Proteins in gastric mucus from the pig stomach (fundus) [1-341 of 2388]

This sample is mucus scraped with a spatula from the stomach of a fasted, commercially slaughtered Landrace pig, attributed to the fundic region. Proteins were deglycosylated with PNGase, digested and measured by label-free mass spectrometry. Gastric surface mucus is built from the mucin MUC5AC and contains stomach-specific secreted proteins such as the gastrokines.

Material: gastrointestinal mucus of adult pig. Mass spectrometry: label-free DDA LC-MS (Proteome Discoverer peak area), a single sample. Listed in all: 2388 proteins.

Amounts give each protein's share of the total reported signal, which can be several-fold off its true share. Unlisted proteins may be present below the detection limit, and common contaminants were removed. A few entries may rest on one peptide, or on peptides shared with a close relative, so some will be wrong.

| gene | name | abundance (ppm) |
| --- | --- | --- |
| ACTG1 | Actin gamma 1 | 52000 |
| KRT8 | IF rod domain-containing protein | 47000 |
| F2Z5K9 | Histone domain-containing protein | 30000 |
| A0A286ZRB3 | Histone domain-containing protein | 20000 |
| A0A286ZTM7 | Uncharacterized protein | 20000 |
| KRT7 | Keratin 7 | 20000 |
| TSPAN1 | Tetraspanin | 16000 |
| MUC5AC | Uncharacterized protein | 16000 |
| HBB | Hemoglobin subunit beta | 15000 |
| CA2 | Carbonic anhydrase 2 | 14000 |
| AGR2 | Anterior gradient 2, protein disulphide isomerase family member | 13000 |
| P62802 | Histone H4 | 12000 |
| ALB | Serum albumin | 11000 |
| A0A287A7G8 | Histone H2B | 11000 |
| HIST1H1D | Histone cluster 1 H1 family member d | 11000 |
| YWHAZ | 14-3-3 protein zeta/delta | 11000 |
| GKN1 | Gastrokine-1 | 10000 |
| YWHAB | Tyrosine 3-monooxygenase/tryptophan 5-monooxygenase activation protein beta | 8400 |
| LMNA | Lamin isoform A | 8100 |
| TAGLN2 | Uncharacterized protein | 7700 |
| YWHAQ | Tyrosine 3-monooxygenase/tryptophan 5-monooxygenase activation protein theta | 7200 |
| LOC100152135 | Histone H2B | 7000 |
| EEF1A1 | Elongation factor 1-alpha | 6700 |
| ENO1 | Alpha-enolase isoform 1 | 6600 |
| KRT18 | Keratin 18 | 5900 |
| ATP5F1B | ATP synthase subunit beta | 5700 |
| SLA-7 | Ig-like domain-containing protein | 5000 |
| TPM4 | Tropomyosin alpha-4 chain | 4800 |
| CRK | CRK proto-oncogene, adaptor protein | 4700 |
| TPM3 | Tropomyosin alpha-3 chain | 4500 |
| HSPA5 | Endoplasmic reticulum chaperone BiP | 4400 |
| LGALS4 | Galectin-4 | 4300 |
| EZR | Ezrin | 4200 |
| TUBA4A | Tubulin alpha chain | 4200 |
| HIST1H2AC | Histone H2A | 4100 |
| HIST2H2AB | Histone H2A | 4100 |
| HBA | Hemoglobin subunit alpha | 4000 |
| LOC102159655 | Histone H2A | 4000 |
| ALDH1A1 | Aldehyde dehydrogenase 1 family member A1 | 4000 |
| ATP5F1A | ATP synthase subunit alpha | 3900 |
| YWHAH | Tyrosine 3-monooxygenase/tryptophan 5-monooxygenase activation protein eta | 3700 |
| YWHAG | Tyrosine 3-monooxygenase/tryptophan 5-monooxygenase activation protein gamma | 3700 |
| HSP90AA1 | Heat shock protein HSP 90-alpha | 3700 |
| CLIC1 | Chloride intracellular channel protein | 3600 |
| GKN2 | BRICHOS domain-containing protein | 3500 |
| GSTP1 | Glutathione S-transferase P | 3300 |
| TUBA1A | Tubulin alpha-1A chain | 3300 |
| TUBB4B | Tubulin beta 4B class IVb | 3200 |
| TUBB | Tubulin beta chain | 3100 |
| PFN1 | Uncharacterized protein | 3100 |
| A0A0A0MY58 | Ig-like domain-containing protein | 3100 |
| ALDOA | Fructose-bisphosphate aldolase | 3000 |
| ANXA10 | Annexin A10 | 2900 |
| LOC100739163 | Uncharacterized protein | 2800 |
| PNP | Purine nucleoside phosphorylase | 2800 |
| RPS4X | 40S ribosomal protein S4 | 2700 |
| H2AFV | H2A histone family member V | 2600 |
| CTSD | Cathepsin D | 2600 |
| HSP90AB1 | Heat shock protein 90 alpha family class B member 1 | 2600 |
| TUBB2B | Tubulin beta-2A chain | 2500 |
| VSIG1 | NACHT domain-containing protein | 2400 |
| LOC100737030 | IF rod domain-containing protein | 2400 |
| RPL4 | 60S ribosomal protein L4 | 2400 |
| HSPA8 | Uncharacterized protein | 2400 |
| A0A287B626 | Ig-like domain-containing protein | 2300 |
| TUBB6 | Tubulin beta chain | 2300 |
| TUBB3 | Tubulin beta chain | 2300 |
| HSPA1L | Heat shock 70 kDa protein 1-like | 2300 |
| MYH11 | Myosin-11 | 2200 |
| GSN | Gelsolin | 2200 |
| RPL5 | 60S ribosomal protein L5 | 2200 |
| UBC | Polyubiquitin-C | 2100 |
| BPIFB1 | BPI fold containing family B member 1 | 2100 |
| SLA-2 | Ig-like domain-containing protein | 2100 |
| A2M | Alpha-2-macroglobulin | 2000 |
| TPI1 | Triosephosphate isomerase | 1900 |
| CDH1 | Uncharacterized protein | 1900 |
| LOC102160938 | Histone domain-containing protein | 1800 |
| ATP5MG | ATP synthase subunit | 1800 |
| HSP90B1 | Endoplasmin | 1800 |
| A0A5G2QXT5 | Ig-like domain-containing protein | 1800 |
| PDIA4 | Protein disulfide-isomerase | 1700 |
| A0A075B7I6 | Ig-like domain-containing protein | 1700 |
| LMNB1 | Lamin B1 | 1700 |
| MDH2 | Malate dehydrogenase, mitochondrial | 1700 |
| DES | Desmin | 1700 |
| HNRNPA2B1 | Heterogeneous nuclear ribonucleoprotein A2/B1 | 1700 |
| TKT | Transketolase | 1700 |
| RPL7A | 60S ribosomal protein L7a | 1700 |
| RAB1B | Ras-related protein Rab-1B | 1600 |
| RAB1A | Ras-related protein Rab-1A | 1600 |
| PKM | Uncharacterized protein | 1600 |
| GAPDH | Glyceraldehyde-3-phosphate dehydrogenase | 1600 |
| PRDX3 | Uncharacterized protein | 1600 |
| BASP1 | Uncharacterized protein | 1600 |
| HSPA1B | Heat shock 70 kDa protein 1B | 1600 |
| ARHGDIA | Rho GDP dissociation inhibitor alpha | 1500 |
| RPS23 | 40S ribosomal protein S23 | 1500 |
| VCP | Transitional endoplasmic reticulum ATPase | 1500 |
| PDIA3 | Protein disulfide-isomerase | 1500 |
| CANX | Calnexin | 1500 |
| CKMT1A | Creatine kinase U-type, mitochondrial isoform 1 | 1500 |
| ACTN4 | Actinin alpha 4 | 1500 |
| SLC25A4 | Solute carrier family 25 member 4 | 1500 |
| SLC25A6 | ADP/ATP translocase 3 | 1500 |
| SLC25A5 | ADP/ATP translocase 2 | 1500 |
| VIM | Vimentin | 1400 |
| S100A6 | Protein S100 | 1400 |
| PGAM1 | Phosphoglycerate mutase | 1400 |
| FLNB | Filamin B | 1400 |
| RPL3 | 60S ribosomal protein L3 | 1400 |
| MSN | Moesin | 1400 |
| RDX | Radixin | 1400 |
| RPLP0 | Large ribosomal subunit protein uL10 | 1300 |
| SULT1C2 | Sulfotransferase | 1300 |
| ATP5MF | ATP synthase subunit f, mitochondrial | 1300 |
| STAT1 | Signal transducer and activator of transcription 1 | 1200 |
| COX7B | Cytochrome c oxidase subunit 7B | 1200 |
| EEF2 | Eukaryotic translation elongation factor 2 | 1200 |
| RPSA | 40S ribosomal protein SA | 1200 |
| CDC42 | Cell division control protein 42 homolog | 1200 |
| P4HB | Protein disulfide-isomerase | 1200 |
| CALR | Calreticulin | 1100 |
| C1QBP | Complement C1q binding protein | 1100 |
| HTATIP2 | HIV-1 Tat interactive protein 2 | 1100 |
| SRSF7 | Serine and arginine rich splicing factor 7 | 1100 |
| CAPN2 | Calpain-2 catalytic subunit | 1100 |
| ALDOB | Fructose-bisphosphate aldolase | 1100 |
| ANXA5 | Annexin | 1100 |
| HSPD1 | Uncharacterized protein | 1100 |
| CLCA1 | Calcium-activated chloride channel regulator 1 | 1100 |
| MCU | Mitochondrial calcium uniporter | 1100 |
| HNRNPL | Heterogeneous nuclear ribonucleoprotein L | 1100 |
| ACTN1 | Uncharacterized protein | 1100 |
| OAS2 | 2'-5'-oligoadenylate synthetase 2 | 1100 |
| TST | Sulfurtransferase | 1100 |
| RPL14 | Large ribosomal subunit protein eL14 | 1100 |
| HNRNPA1 | Heterogeneous nuclear ribonucleoprotein A1 | 1000 |
| HSPA9 | Heat shock protein family A (Hsp70) member 9 | 1000 |
| PEBP1 | Uncharacterized protein | 1000 |
| SOD2 | Superoxide dismutase | 1000 |
| ARF4 | ADP ribosylation factor 4 | 1000 |
| HMGA1 | High mobility group AT-hook 1 | 1000 |
| ERP29 | Endoplasmic reticulum resident protein 29 | 1000 |
| NME2 | Nucleoside diphosphate kinase B | 1000 |
| PRDX6 | Peroxiredoxin-6 | 1000 |
| PTBP1 | Polypyrimidine tract-binding protein 1 | 990 |
| NNT | NAD(P) transhydrogenase, mitochondrial isoform X1 | 990 |
| CLTC | Clathrin heavy chain | 980 |
| IDH2 | Isocitrate dehydrogenase [NADP], mitochondrial | 980 |
| PPA1 | Pyrophosphatase (inorganic) 1 | 980 |
| RPS26 | Small ribosomal subunit protein eS26 | 970 |
| RPL12 | Uncharacterized protein | 960 |
| RAB33B | RAB33B, member RAS oncogene family | 950 |
| RAB4B | Uncharacterized protein | 950 |
| A0A287A4Y3 | Ig-like domain-containing protein | 940 |
| PGK1 | Phosphoglycerate kinase | 940 |
| CAP1 | Adenylyl cyclase-associated protein | 940 |
| TMED10 | Transmembrane emp24 domain-containing protein 10 | 940 |
| NCCRP1 | Non-specific cytotoxic cell receptor protein 1 homolog (zebrafish) | 930 |
| A0A287B5C1 | Uncharacterized protein | 930 |
| IDH1 | Isocitrate dehydrogenase | 920 |
| RAB10 | Uncharacterized protein | 920 |
| ELOVL1 | ELOVL fatty acid elongase 1 | 920 |
| TF | Serotransferrin | 910 |
| RPL8 | Uncharacterized protein | 900 |
| RPS16 | Small ribosomal subunit protein uS9 | 900 |
| RPS2 | Ribosomal protein S2 | 890 |
| RPN2 | Dolichyl-diphosphooligosaccharide--protein glycosyltransferase subunit 2 | 890 |
| GDI1 | Rab GDP dissociation inhibitor | 890 |
| GMDS | GDP-mannose 4,6-dehydratase | 880 |
| GALE | UDP-glucose 4-epimerase | 870 |
| ACO2 | Aconitate hydratase, mitochondrial | 870 |
| SRSF3 | Serine and arginine rich splicing factor 3 | 870 |
| SSR1 | Uncharacterized protein | 860 |
| CA9 | Carbonic anhydrase 9 | 860 |
| RAB27B | RAB27B, member RAS oncogene family | 860 |
| MTAP | S-methyl-5'-thioadenosine phosphorylase | 860 |
| IQGAP2 | IQ motif containing GTPase activating protein 2 | 850 |
| RPS3 | Small ribosomal subunit protein uS3 | 850 |
| RPS7 | 40S ribosomal protein S7 | 840 |
| ATP5PD | Uncharacterized protein | 840 |
| HNRNPK | Heterogeneous nuclear ribonucleoprotein K isoform c | 830 |
| NCL | Nucleolin | 810 |
| ARCN1 | Archain 1 | 810 |
| KRT20 | Keratin, type I cytoskeletal 20 | 800 |
| NPM1 | Nucleophosmin 1 | 800 |
| GDI2 | Rab GDP dissociation inhibitor beta | 790 |
| EEF1D | Eukaryotic translation elongation factor 1 delta | 790 |
| C1orf210 | Chromosome 1 open reading frame 210 | 790 |
| UQCRC2 | Ubiquinol-cytochrome c reductase core protein 2 | 780 |
| EIF3A | Eukaryotic translation initiation factor 3 subunit A | 770 |
| LDHA | L-lactate dehydrogenase A chain | 760 |
| PHB | Prohibitin | 750 |
| ATP4A | Potassium-transporting ATPase alpha chain 1 | 740 |
| GLTP | Glycolipid transfer protein | 740 |
| ATP5PB | ATP synthase peripheral stalk-membrane subunit b | 740 |
| ACLY | ATP-citrate synthase | 730 |
| TUFM | Elongation factor Tu | 730 |
| SUCLG2 | Succinate--CoA ligase | 730 |
| MDH1 | Malate dehydrogenase, cytoplasmic | 720 |
| LOC100155249 | IF rod domain-containing protein | 720 |
| GLO1 | Lactoylglutathione lyase | 710 |
| PSME1 | Proteasome activator complex subunit 1 | 710 |
| PGD | 6-phosphogluconate dehydrogenase, decarboxylating | 710 |
| PLS1 | Plastin 1 | 700 |
| CFD | Complement factor D | 690 |
| ARF3 | Uncharacterized protein | 690 |
| DSP | Desmoplakin | 680 |
| RPL27A | 60S ribosomal protein L27a | 680 |
| IDI1 | Isopentenyl-diphosphate delta isomerase 1 | 670 |
| ACTR3 | Actin related protein 3 | 670 |
| LCP1 | Lymphocyte cytosolic protein 1 | 660 |
| HADHA | Trifunctional enzyme subunit alpha, mitochondrial | 660 |
| COPB1 | Coatomer subunit beta | 660 |
| CLTA | Clathrin light chain | 650 |
| LMNB2 | Lamin B2 | 650 |
| RPS17 | Small ribosomal subunit protein eS17 | 650 |
| PAPSS1 | 3'-phosphoadenosine 5'-phosphosulfate synthase 1 | 650 |
| COPA | Coatomer subunit alpha | 640 |
| CKB | Creatine kinase B-type | 640 |
| MYL12A | Myosin light chain 12A | 630 |
| MYL9 | Myosin regulatory light polypeptide 9 | 630 |
| ATP1A1 | Sodium/potassium-transporting ATPase subunit alpha-1 | 620 |
| ALDOC | Aldolase, fructose-bisphosphate C | 610 |
| ARPC4 | Actin-related protein 2/3 complex subunit 4 | 610 |
| ARF5 | ADP-ribosylation factor 5 | 600 |
| IQGAP1 | IQ motif containing GTPase activating protein 1 | 600 |
| RPL31 | Large ribosomal subunit protein eL31 | 600 |
| HPX | Hemopexin | 600 |
| ARPC3 | Actin-related protein 2/3 complex subunit 3 | 600 |
| PDIA6 | Uncharacterized protein | 600 |
| UGDH | UDP-glucose 6-dehydrogenase | 600 |
| DHX9 | ATP-dependent RNA helicase A | 600 |
| ANXA7 | Annexin | 590 |
| SAR1A | Small COPII coat GTPase SAR1A | 590 |
| RPS8 | 40S ribosomal protein S8 | 590 |
| VSIG2 | V-set and immunoglobulin domain containing 2 | 590 |
| RPS28 | Small ribosomal subunit protein eS28 | 580 |
| PSCA | Prostate stem cell antigen | 570 |
| PLEC | Plectin | 570 |
| ATP2A2 | Sarcoplasmic/endoplasmic reticulum calcium ATPase 2 | 570 |
| RAB6A | RAB6A, member RAS oncogene family | 560 |
| EIF3L | Eukaryotic translation initiation factor 3 subunit L | 560 |
| SSB | Lupus La protein | 550 |
| LOC110261008 | 17beta-estradiol 17-dehydrogenase | 550 |
| MARCKS | Myristoylated alanine rich protein kinase C substrate | 550 |
| COPB2 | Coatomer subunit beta' | 550 |
| ACTN2 | Uncharacterized protein | 540 |
| A0A075B7I9 | Ig-like domain-containing protein | 540 |
| A0A075B7I5 | Ig-like domain-containing protein | 540 |
| COX6C | Cytochrome c oxidase subunit 6C | 540 |
| CENPE | Centromere protein E | 540 |
| GALNT7 | Polypeptide N-acetylgalactosaminyltransferase | 530 |
| ARHGDIB | Uncharacterized protein | 530 |
| LDHB | L-lactate dehydrogenase B chain | 530 |
| MTARC2 | Mitochondrial amidoxime reducing component 2 | 520 |
| ANXA1 | Annexin | 520 |
| PPP1CA | Serine/threonine-protein phosphatase | 510 |
| CSRP1 | Cysteine and glycine rich protein 1 | 510 |
| ORM1 | Alpha-1-acid glycoprotein | 500 |
| SELENBP1 | Selenium binding protein 1 | 500 |
| A0A5G2REG7 | Protein S100 | 500 |
| PPP1CB | Serine/threonine-protein phosphatase PP1-beta catalytic subunit | 500 |
| PPP2R1B | Serine/threonine-protein phosphatase 2A 65 kDa regulatory subunit A beta isoform | 500 |
| FCGBP | Uncharacterized protein | 500 |
| RAB35 | Uncharacterized protein | 490 |
| RPS19 | Small ribosomal subunit protein eS19 | 490 |
| TALDO1 | Transaldolase | 490 |
| RPS15A | Ribosomal protein S15a | 490 |
| G6PD | Glucose-6-phosphate dehydrogenase | 490 |
| RAB4A | RAB4A, member RAS oncogene family | 480 |
| PPP1CC | Serine/threonine-protein phosphatase | 480 |
| SPTBN1 | Spectrin beta chain | 480 |
| PGA | Pepsin A | 480 |
| LRRC59 | Leucine rich repeat containing 59 | 480 |
| RPL18A | 60S ribosomal protein L18a | 480 |
| COL1A1 | Collagen type I alpha 1 chain | 480 |
| DYNC1H1 | Dynein cytoplasmic 1 heavy chain 1 | 470 |
| RRBP1 | Ribosome binding protein 1 | 470 |
| PPP2R1A | Serine/threonine-protein phosphatase 2A 65 kDa regulatory subunit A alpha isoform | 460 |
| ANXA4 | Annexin A4 | 460 |
| HADHB | Uncharacterized protein | 460 |
| RPL13A | 60S ribosomal protein L13a | 460 |
| MUC1 | SEA domain-containing protein | 460 |
| TPM2 | Uncharacterized protein | 460 |
| CTNND1 | Catenin delta 1 | 450 |
| LOC110260088 | Eukaryotic translation initiation factor 3 subunit C | 450 |
| SDHB | Succinate dehydrogenase [ubiquinone] iron-sulfur subunit, mitochondrial | 450 |
| A0A287ARG2 | UBIQUITIN_CONJUGAT_2 domain-containing protein | 450 |
| EIF6 | Eukaryotic translation initiation factor 6 | 450 |
| DNM2 | Dynamin 2 | 450 |
| VAPB | Vesicle-associated membrane protein-associated protein B | 440 |
| RAB3D | RAB3D, member RAS oncogene family | 440 |
| SYNCRIP | Synaptotagmin binding cytoplasmic RNA interacting protein | 440 |
| CNDP2 | Carnosine dipeptidase 2 | 440 |
| GFPT1 | Glutamine--fructose-6-phosphate transaminase 1 | 440 |
| PCBP1 | Poly(rC) binding protein 1 | 440 |
| ETFA | Electron transfer flavoprotein subunit alpha | 440 |
| RPS15 | 40S ribosomal protein S15 | 440 |
| MYH14 | Myosin heavy chain 14 | 440 |
| SEC22B | SEC22 homolog B, vesicle trafficking protein (gene/pseudogene) | 430 |
| VIL1 | Villin-1 | 430 |
| LTA4H | Leukotriene A(4) hydrolase | 420 |
| HP1BP3 | Heterochromatin protein 1 binding protein 3 | 420 |
| NONO | Non-POU domain containing octamer binding | 410 |
| ME2 | Malic enzyme 2 | 410 |
| EFHD2 | Uncharacterized protein | 410 |
| MYH10 | Myosin motor domain-containing protein | 410 |
| HNRNPF | Heterogeneous nuclear ribonucleoprotein F | 410 |
| Jup | Junction plakoglobin | 410 |
| ITGB1 | Integrin beta-1 | 410 |
| CS | Citrate synthase, mitochondrial | 400 |
| SH3BGRL3 | SH3 domain binding glutamate rich protein like 3 | 400 |
| RPS24 | Uncharacterized protein | 400 |
| CTNNA1 | Catenin alpha 1 | 400 |
| PRDX2 | Peroxiredoxin-2 | 400 |
| OLFM4 | Olfactomedin 4 | 400 |
| ACTR2 | Actin related protein 2 | 400 |
| PDHB | Uncharacterized protein | 390 |
| ERAP1 | Aminopeptidase | 390 |
| DECR1 | Uncharacterized protein | 390 |
| ITPR2 | Inositol 1,4,5-trisphosphate receptor type 2 | 390 |
| RAB43 | RAB43, member RAS oncogene family | 380 |
| ALDH2 | Aldehyde dehydrogenase, mitochondrial | 380 |
| SERPINA3-2 | SERPIN domain-containing protein | 380 |
| CLIC2 | Chloride intracellular channel 2 | 380 |
| LOC106504545 | SERPIN domain-containing protein | 380 |
| HIST1H1E | Histone cluster 1 H1 family member e | 370 |
| RAB3B | RAB3B, member RAS oncogene family | 370 |
| NDUFS1 | NADH:ubiquinone oxidoreductase core subunit S1 | 370 |
| SLC25A13 | Solute carrier family 25 member 13 | 370 |
| VDAC3 | Voltage-dependent anion-selective channel protein 3 | 370 |
| CES1 | Uncharacterized protein | 370 |
| CD82 | CD82 molecule | 370 |
| ACSS2 | Acetyl-coenzyme A synthetase, cytoplasmic isoform 1 | 370 |
| MAPK3 | Mitogen-activated protein kinase 3 | 370 |
| SFPQ | Splicing factor proline and glutamine rich | 360 |
| PCNA | Proliferating cell nuclear antigen | 360 |
| CASP10 | Caspase 10 | 360 |
| ALDH9A1 | 4-trimethylaminobutyraldehyde dehydrogenase | 360 |

MUC5AC, gastrokine-1 and gastrokine-2 are present, confirming gastric origin. Carbonic anhydrase 2 is also high; it is abundant in gastric epithelium. Haemoglobin beta ranks high, so blood contributes to this scraping.